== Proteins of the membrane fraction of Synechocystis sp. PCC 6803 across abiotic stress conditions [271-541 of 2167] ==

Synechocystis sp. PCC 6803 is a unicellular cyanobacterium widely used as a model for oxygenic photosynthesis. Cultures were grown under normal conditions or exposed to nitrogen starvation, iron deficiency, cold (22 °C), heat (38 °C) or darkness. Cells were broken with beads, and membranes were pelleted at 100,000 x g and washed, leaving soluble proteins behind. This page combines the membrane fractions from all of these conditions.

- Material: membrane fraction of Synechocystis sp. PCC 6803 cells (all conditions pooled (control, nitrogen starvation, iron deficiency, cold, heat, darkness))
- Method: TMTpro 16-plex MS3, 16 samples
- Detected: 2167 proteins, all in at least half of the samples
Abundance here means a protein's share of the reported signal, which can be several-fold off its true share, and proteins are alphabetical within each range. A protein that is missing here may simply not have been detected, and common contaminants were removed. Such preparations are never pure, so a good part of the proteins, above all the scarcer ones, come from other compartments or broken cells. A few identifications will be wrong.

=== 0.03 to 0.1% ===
id	name
acnB	Aconitate hydratase B
acsA	Acetyl-coenzyme A synthetase
adk1	Adenylate kinase 1
ahcY	Adenosylhomocysteinase
alaS	Alanine--tRNA ligase
apcA	Allophycocyanin alpha chain
apcC	Phycobilisome 7.8 kDa linker polypeptide, allophycocyanin-associated, core
apt	Adenine phosphoribosyltransferase
argC	N-acetyl-gamma-glutamyl-phosphate reductase
argG	Argininosuccinate synthase
asd	Aspartate-semialdehyde dehydrogenase
atpF	ATP synthase subunit b
atpG	ATP synthase gamma chain
bfrA	Bacterial ferritin
bfrB	Bacterioferritin BfrB
carB	Carbamoyl phosphate synthase large chain
cbbS	Ribulose bisphosphate carboxylase small subunit
ccaA	Carbonic anhydrase
ccmK1	Carboxysome shell protein CcmK1
ccmK4	Carboxysome shell protein CcmK4
ccsB	Cytochrome c biogenesis protein CcsB
chlD	Magnesium-chelatase subunit ChlD
chlM	Magnesium-protoporphyrin O-methyltransferase
clpX	ATP-dependent Clp protease ATP-binding subunit ClpX
cpcD	Phycobilisome 8.9 kDa linker polypeptide, phycocyanin-associated, rod
cpcL	Photosystem I-associated linker protein CpcL
cphA	Cyanophycin synthetase
crhR	RNA helicase CrhR
crtQ	Zeta-carotene desaturase
cugP	UTP--glucose-1-phosphate uridylyltransferase
cysC	Probable adenylyl-sulfate kinase
cysK	Cysteine synthase
dspA	Drug sensory protein A
efp	Elongation factor P
fabI	Enoyl-[acyl-carrier-protein] reductase [NADH] FabI
ftsY	Signal recognition particle receptor FtsY
gap1	Glyceraldehyde-3-phosphate dehydrogenase 1
glgB	1,4-alpha-glucan branching enzyme GlgB
glgC	Glucose-1-phosphate adenylyltransferase
glgP	Glycogen phosphorylase
glmU	Bifunctional protein GlmU
gltA	Citrate synthase
gltS	Ferredoxin-dependent glutamate synthase 2
glyA	Serine hydroxymethyltransferase
gmk	Guanylate kinase
gnd	6-phosphogluconate dehydrogenase, decarboxylating
gpx1	Hydroperoxy fatty acid reductase gpx1
grpE	Protein GrpE
hemC	Porphobilinogen deaminase
hhoA	Putative serine protease HhoA
hisD	Histidinol dehydrogenase
hpf	Ribosome hibernation promotion factor
hup	DNA-binding protein HU
ileS	Isoleucine--tRNA ligase
kdpB	Potassium-transporting ATPase ATP-binding subunit
lepA	Elongation factor 4
lpxB	Lipid-A-disaccharide synthase
murC	UDP-N-acetylmuramate--L-alanine ligase
murF	UDP-N-acetylmuramoyl-tripeptide--D-alanyl-D-alanine ligase
ndbB	Demethylphylloquinone reductase NdbB
ndhA	NAD(P)H-quinone oxidoreductase subunit 1
ndhB	NAD(P)H-quinone oxidoreductase subunit 2
ndhD1	NAD(P)H-quinone oxidoreductase chain 4-1
nhaS3	High-affinity Na(+)/H(+) antiporter NhaS3
nusG	Transcription termination/antitermination protein NusG
obg	GTPase Obg
opcA	Putative OxPP cycle protein OpcA
pacS	Probable copper-transporting ATPase PacS
parC	DNA topoisomerase 4 subunit A
pcyA	Phycocyanobilin:ferredoxin oxidoreductase
pds	Phytoene dehydrogenase
petE	Plastocyanin
petF	Ferredoxin-1
pgi	Glucose-6-phosphate isomerase
pgl	6-phosphogluconolactonase
phaC	Poly(3-hydroxyalkanoate) polymerase subunit PhaC
pma1	Cation-transporting ATPase pma1
polA	DNA polymerase I
prfA	Peptide chain release factor 1
prk	Phosphoribulokinase
proA2	Gamma-glutamyl phosphate reductase 2
psaK2	Photosystem I reaction center subunit PsaK 2
psb27	Photosystem II lipoprotein Psb27
psb28	Photosystem II reaction center Psb28 protein
psbQ	CyanoQ
psbU	Photosystem II extrinsic protein U
purA	Adenylosuccinate synthetase
purC	Phosphoribosylaminoimidazole-succinocarboxamide synthase
purH	Bifunctional purine biosynthesis protein PurH
pyrD	Dihydroorotate dehydrogenase (quinone)
rplJ	Large ribosomal subunit protein uL10
rplL	Large ribosomal subunit protein bL12
rplR	Large ribosomal subunit protein uL18
rplU	Large ribosomal subunit protein bL21
rplV	Large ribosomal subunit protein uL22
rplY	Large ribosomal subunit protein bL25
rpoA	DNA-directed RNA polymerase subunit alpha
rpoC1	DNA-directed RNA polymerase subunit gamma
rps1b	Small ribosomal subunit protein bS1B
rpsB	Small ribosomal subunit protein uS2
rpsG	Small ribosomal subunit protein uS7
rpsJ	Small ribosomal subunit protein uS10
rpsL	Small ribosomal subunit protein uS12
rpsM	Small ribosomal subunit protein uS13
rpsP	Small ribosomal subunit protein bS16
rpsT	Small ribosomal subunit protein bS20
rpsU	Small ribosomal subunit protein bS21
sat	Sulfate adenylyltransferase
sbpA	Sulfate-binding protein
sir	Sulfite reductase [ferredoxin]
sll0002	penicillin-binding protein
sll0022	unknown protein
sll0043	positive phototaxis protein, homologous to chemotaxis protein CheA, two-component hybrid histidine kinase
sll0048	unknown protein
sll0066	unknown protein
sll0068	unknown protein
sll0096	Sll0096 protein
sll0103	Uncharacterized protein sll0103
sll0147	Sll0147 protein
sll0149	Sll0149 protein
sll0188	unknown protein
sll0224	amino-acid ABC transporter binding protein
sll0267	unknown protein
sll0325	Sll0325 protein
sll0359	Sll0359 protein
sll0404	glycolate oxidase subunit GlcD
sll0414	Sll0414 protein
sll0443	unknown protein
sll0445	unknown protein
sll0487	Sll0487 protein
sll0489	ATP-binding protein of ABC transporter
sll0518	unknown protein
sll0529	Sll0529 protein
sll0540	phosphate-binding protein PstS homolog
sll0576	putative sugar-nucleotide epimerase/dehydratease
sll0602	Sll0602 protein
sll0615	GDT1-like protein sll0615
sll0623	unknown protein
sll0654	alkaline phosphatase
sll0723	unknown protein
sll0726	phosphoglucomutase
sll0752	Sll0752 protein
sll0764	urea transport system ATP-binding protein
sll0822	Sll0822 protein
sll0912	ABC transporter ATP binding protein
sll0933	Sll0933 protein
sll1009	unknown protein
sll1027	NADH-dependent glutamate synthase small subunit
sll1060	UPF0182 protein sll1060
sll1080	ABC transport system substrate-binding protein
sll1124	two-component sensor histidine kinase, phytochrome-like protein
sll1130	unknown protein
sll1143	ATP-dependent helicase PcrA
sll1178	Uncharacterized protein sll1178
sll1226	hydrogenase subunit of the bidirectional hydrogenase
sll1242	Uncharacterized methyltransferase sll1242
sll1258	dCTP deaminase
sll1271	probable porin
sll1296	two-component hybrid sensor and regulator
sll1306	periplasmic protein, function unknown
sll1307	periplasmic protein, function unknown
sll1334	two-component sensor histidine kinase
sll1358	putative oxalate decarboxylase, periplasmic protein
sll1384	similar to DnaJ protein
sll1481	ABC-transporter membrane fusion protein
sll1484	type 2 NADH dehydrogenase
sll1496	mannose-1-phosphate guanyltransferase
sll1533	twitching mobility protein
sll1555	two-component hybrid sensor and regulator
sll1559	soluble hydrogenase 42 kD subunit
sll1581	hypothetical protein
sll1594	ndhF3 operon transcriptional regulator, LysR family protein
sll1665	unknown protein
sll1699	oligopeptide-binding protein of oligopeptide ABC transporter
sll1784	periplasmic protein, function unknown
sll1825	Aklaviketone reductase
sll1837	periplasmic protein, function unknown
sll1885	unknown protein
sll1888	two-component sensor histidine kinase
sll1961	Sll1961 protein
sll5048	probable glycosyltransferase
sll8049	type I site-specific deoxyribonuclease chain R
slr0006	unknown protein
slr0039	Uncharacterized protein slr0039
slr0073	two-component sensor histidine kinase
slr0075	Probable ATP-dependent transporter slr0075
slr0088	beta-carotene ketolase
slr0105	Slr0105 protein
slr0148	Ferredoxin
slr0163	a part of pilC, pilin biogenesis protein, required for twitching motility
slr0168	unknown protein
slr0191	amidase enhancer, periplasmic protein
slr0193	RNA-binding protein
slr0280	Slr0280 protein
slr0420	Slr0420 protein
slr0431	Slr0431 protein
slr0439	unknown protein
slr0451	putative helicase
slr0484	two-component sensor histidine kinase
slr0503	Ycf66-like protein
slr0534	probable transglycosylase
slr0535	protease
slr0575	Thylakoid membrane protein slr0575
slr0613	Slr0613 protein
slr0645	Slr0645 protein
slr0729	Thylakoid-associated protein slr0729
slr0731	Slr0731 protein
slr0872	Slr0872 protein
slr0891	N-acetylmuramoyl-L-alanine amidase
slr0904	competence protein ComM homolog
slr0929	chromosome partitioning protein, ParA family
slr0955	Uncharacterized tRNA/rRNA methyltransferase slr0955
slr0985	dTDP-4-dehydrorhamnose 3,5-epimerase
slr1055	magnesium protoporphyrin IX chelatase subunit H
slr1063	probable glycosyltransferase
slr1066	unknown protein
slr1067	UDP-glucose 4-epimerase
slr1076	probable glycosyltransferase
slr1102	Slr1102 protein
slr1143	Slr1143 protein
slr1173	Slr1173 protein
slr1205	similar to chlorobenzene dioxygenase, ferredoxin component
slr1207	Slr1207 protein
slr1233	succinate dehydrogenase flavoprotein subunit
slr1240	unknown protein
slr1258	unknown protein
slr1263	Slr1263 protein
slr1276	Slr1276 protein
slr1342	Slr1342 protein
slr1379	quinol oxidase subunit I
slr1391	unknown protein
slr1393	phytochrome-like protein, two-component sensor histidine kinase
slr1406	periplasmic protein, function unknown
slr1434	pyridine nucleotide transhydrogenase beta subunit
slr1519	hypothetical protein
slr1557	Slr1557 protein
slr1648	Slr1648 protein
slr1721	Slr1721 protein
slr1722	inosine-5-monophosphate dehydrogenase
slr1742	probable cobyric acid synthase
slr1744	N-acetylmuramoyl-L-alanine amidase, periplasmic protein
slr1751	periplasmic carboxyl-terminal protease
slr1761	FKBP-type peptidyl-prolyl cis-trans isomerase, periplasmic protein
slr1768	unknown protein
slr1796	Thylakoid membrane protein slr1796
slr1852	unknown protein
slr1881	ATP-binding subunit of the ABC-type Nat permease for neutral amino acids
slr1923	Slr1923 protein
slr1944	periplasmic protein, function unknown
slr1972	Uncharacterized PIN and TRAM-domain containing protein slr1972
slr2000	Slr2000 protein
slr2018	unknown protein
slr2024	two-component response regulator CheY subfamily
slr2043	zinc transport system substrate-binding protein
slr2046	unknown protein
slr2053	putative hydrolase
slr2088	acetohydroxy acid synthase
slr2089	squalene-hopene-cyclase
slr2105	Slr2105 protein
slr6012	unknown protein
slr6016	unknown protein
slr6110	putative signalling protein
smc	Chromosome partition protein Smc
sodB	Superoxide dismutase [Fe]
sphX	Protein SphX
spkB	Serine/threonine-protein kinase B
thf1	Protein Thf1
tig	Trigger factor
trpA	Tryptophan synthase alpha chain
trpB	Tryptophan synthase beta chain
upp	Uracil phosphoribosyltransferase